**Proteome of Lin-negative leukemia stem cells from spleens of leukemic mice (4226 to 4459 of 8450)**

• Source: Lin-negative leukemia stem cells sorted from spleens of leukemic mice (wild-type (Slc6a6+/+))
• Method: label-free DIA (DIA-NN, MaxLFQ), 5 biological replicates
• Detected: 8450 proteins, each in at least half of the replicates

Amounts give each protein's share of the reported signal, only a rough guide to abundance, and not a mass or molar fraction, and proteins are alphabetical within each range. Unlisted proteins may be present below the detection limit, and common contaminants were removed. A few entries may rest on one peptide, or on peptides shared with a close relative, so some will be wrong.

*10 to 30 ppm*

| Gene | Accession |
| --- | --- |
| A2m | Q6GQT1 |
| Aamdc | Q8R0P4 |
| Aars2 | Q14CH7 |
| Acad10 | Q8K370 |
| Acsl3 | Q9CZW4 |
| Actr10 | Q9QZB7 |
| Add2 | Q9QYB8 |
| Aftph | Q80WT5 |
| Ahsa2 | Q8N9S3 |
| Akt2 | Q60823 |
| Alg9 | Q8VDI9 |
| Ammecr1 | Q9JHT5 |
| Anks1a | P59672 |
| Anxa4 | P97429 |
| Arfgef2 | A2A5R2 |
| Arhgap18 | Q8K0Q5 |
| Arhgap25 | Q8BYW1 |
| Arl6ip6 | Q8BH07 |
| Ascc2 | Q91WR3 |
| Atg16l1 | Q8C0J2 |
| Atg4b | Q8BGE6 |
| Atp1b2 | P14231 |
| Atp6v0a1 | Q9Z1G4 |
| Bag3 | Q9JLV1 |
| Bcl10 | Q9Z0H7 |
| Bid | P70444 |
| Bnip2 | O54940 |
| Brd7 | O88665 |
| Camk2g | Q923T9 |
| Cars2 | Q8BYM8 |
| Ccdc6 | D3YZP9 |
| Ccnb2 | P30276 |
| Cdc20 | Q9JJ66 |
| Cdk13 | Q69ZA1 |
| Cenpo | Q8K015 |
| Cep170 | Q6A065 |
| Chek2 | Q9Z265 |
| Chmp6 | P0C0A3 |
| Chuk | Q60680 |
| Ciao2a | Q9DCL2 |
| Clk3 | O35492 |
| Cnot4 | Q8BT14 |
| Coa5 | Q99M07 |
| Coq3 | Q8BMS4 |
| Coq6 | Q8R1S0 |
| Crk | Q64010 |
| Crtc3 | Q91X84 |
| Cwc25 | Q9DBF7 |
| Cxxc1 | Q9CWW7 |
| Cyth3 | O08967 |
| Daxx | O35613 |
| Dennd4b | Q3U1Y4 |
| Deptor | Q570Y9 |
| Desi1 | Q9CQT7 |
| Dnajc17 | Q91WT4 |
| Dok1 | P97465 |
| Dpp8 | Q80YA7 |
| DSCC1 | Q14AI0 |
| Dtd2 | Q8BHA3 |
| Dync2li1 | Q8K0T2 |
| Efr3a | Q8BG67 |
| Eif2ak4 | Q9QZ05 |
| Exoc5 | Q3TPX4 |
| Fads2 | Q9Z0R9 |
| Fars2 | Q99M01 |
| Fibp | Q9JI19 |
| Foxred1 | Q3TQB2 |
| Fpgs | P48760 |
| Ftsj1 | Q8CBC7 |
| Gdpgp1 | Q3TLS3 |
| Gla | P51569 |
| Glmn | Q8BZM1 |
| Gm50478 | A0A494BB10 |
| Gna11 | P21278 |
| Gnpda2 | Q9CRC9 |
| Golgb1 | E9PVZ8 |
| Gorasp1 | Q91X51 |
| Gp5 | O08742 |
| Gpatch8 | A2A6A1 |
| Gpbp1 | Q6NXH3 |
| Gps2 | Q921N8 |
| Gsk3a | Q2NL51 |
| Haus3 | Q8QZX2 |
| Haus5 | Q9D786 |
| Hdac7 | Q8C2B3 |
| Hectd3 | Q3U487 |
| Hira | Q61666 |
| Hmg20b | Q9Z104 |
| Hmmr | Q00547 |
| Igfbp4 | P47879 |
| Igkv6-14 | A0A140T8P1 |
| Ilvbl | Q8BU33 |
| Irag2 | Q60664 |
| Irak3 | Q8K4B2 |
| Irs2 | P81122 |
| Isoc2a | P85094 |
| Jade1 | Q6ZPI0 |
| Kif22 | Q3V300 |
| Klhl9 | Q6ZPT1 |
| Kmt2d | Q6PDK2 |
| L2hgdh | Q91YP0 |
| Lat2 | Q9JHL0 |
| Lipe | P54310 |
| Lrba | Q9ESE1 |
| Lrrc8c | Q8R502 |
| Lrrk1 | Q3UHC2 |
| Ly6c2 | P0CW03 |
| Mad2l1bp | Q9DCX1 |
| Mafk | Q61827 |
| Maip1 | Q8BHE8 |
| Man2c1 | Q91W89 |
| Map1lc3a | Q91VR7 |
| Map3k4 | O08648 |
| Med20 | Q9R0X0 |
| Med24 | Q99K74 |
| Mgmt | P26187 |
| Micu2 | Q8CD10 |
| Mlst8 | Q9DCJ1 |
| Mpg | Q04841 |
| Mphosph8 | Q3TYA6 |
| Mrm3 | Q5ND52 |
| Mrps11 | Q9DCA2 |
| Mt1 | P02802 |
| Mtif2 | Q91YJ5 |
| Mycl | P10166 |
| Myo6 | Q64331 |
| Naa80 | Q9R123 |
| Naf1 | Q3UMQ8 |
| Ncoa3 | O09000 |
| Nek7 | Q9ES74 |
| Neu1 | O35657 |
| Nfatc1 | O88942 |
| Nfatc2ip | O09130 |
| Nme4 | Q9WV84 |
| Noa1 | Q9JJG9 |
| Nsrp1 | Q5NCR9 |
| Ocrl | Q6NVF0 |
| Osbpl9 | A2A8Z1 |
| Oxsm | Q9D404 |
| Pag1 | Q3U1F9 |
| Pank2 | Q7M753 |
| Paox | Q8C0L6 |
| Pdp2 | Q504M2 |
| Pex7 | P97865 |
| Pfdn5 | Q9WU28 |
| Pglyrp1 | O88593 |
| Phkb | Q7TSH2 |
| Pias1 | O88907 |
| Piezo1 | E2JF22 |
| Pip5k1a | P70182 |
| Plcb2 | A3KGF7 |
| Plekhf1 | Q3TB82 |
| Pmm1 | O35621 |
| Polr1h | Q791N7 |
| Polr3d | Q91WD1 |
| Ppm1f | Q8CGA0 |
| Ppp4r1 | Q8K2V1 |
| Prpf18 | Q8BM39 |
| Q8R3Y5 | Q8R3Y5 |
| Qsox1 | Q8BND5 |
| Qtrt2 | B8ZXI1 |
| Rab24 | P35290 |
| Rab37 | Q9JKM7 |
| Rabl2 | E9Q9D5 |
| Rad18 | Q9QXK2 |
| Rap1gap2 | Q5SVL6 |
| Rasa3 | Q60790 |
| Rcn1 | Q05186 |
| Rictor | Q6QI06 |
| Rigi | Q6Q899 |
| Rilpl2 | Q99LE1 |
| Rlig1 | Q8BHN7 |
| Rnasel | Q05921 |
| Rngtt | O55236 |
| Rpusd4 | Q9CWX4 |
| Rusf1 | Q91W34 |
| Samd1 | D3YXK1 |
| Scfd2 | Q8BTY8 |
| Scrn2 | Q8VCA8 |
| Sec24d | Q6NXL1 |
| Selenok | Q9JLJ1 |
| Setdb1 | O88974 |
| Sf3b5 | Q923D4 |
| Siglec5 | Q920G3 |
| Slc38a5 | Q3U1J0 |
| Slc39a7 | Q31125 |
| Slc43a3 | A2AVZ9 |
| Slc7a1 | Q09143 |
| Smc6 | Q924W5 |
| Smim8 | Q9CQQ0 |
| Snx15 | Q91WE1 |
| Snx9 | Q91VH2 |
| Spg21 | Q9CQC8 |
| Srd5a3 | Q9WUP4 |
| St3gal2 | Q11204 |
| Stam2 | O88811 |
| Stambp | Q9CQ26 |
| Stx18 | Q8VDS8 |
| Sun1 | Q9D666 |
| Synrg | Q5SV85 |
| Tacc3 | Q9JJ11 |
| Tapt1 | Q4VBD2 |
| Tbc1d1 | Q60949 |
| Tbc1d10c | Q8C9V1 |
| Tcf3 | P15806 |
| Tdp2 | Q9JJX7 |
| Tnrc6b | Q8BKI2 |
| Tom1 | O88746 |
| Trappc1 | Q5NCF2 |
| Trappc8 | A0A286YCX6 |
| Trip11 | E9Q512 |
| Tsc2 | Q61037 |
| Tubgcp2 | Q921G8 |
| Tubgcp3 | P58854 |
| Txlng | Q8BHN1 |
| Txndc11 | Q8K2W3 |
| Uba52 | P62984 |
| Ube2j2 | Q6P073 |
| Ube2l6 | Q9QZU9 |
| Ubr1 | O70481 |
| Ubxn6 | Q99PL6 |
| Ufsp2 | Q99K23 |
| Uri1 | Q3TLD5 |
| Vps16 | Q920Q4 |
| Washc3 | Q9CR27 |
| Wdr37 | Q8CBE3 |
| Wdr6 | Q99ME2 |
| Wdr62 | Q3U3T8 |
| Wdr91 | Q7TMQ7 |
| Yju2 | Q9D6J3 |
| Zfp217 | Q3U0X6 |
| Znf592 | Q8BHZ4 |
| Znf800 | Q0VEE6 |
| Znf830 | Q8R1N0 |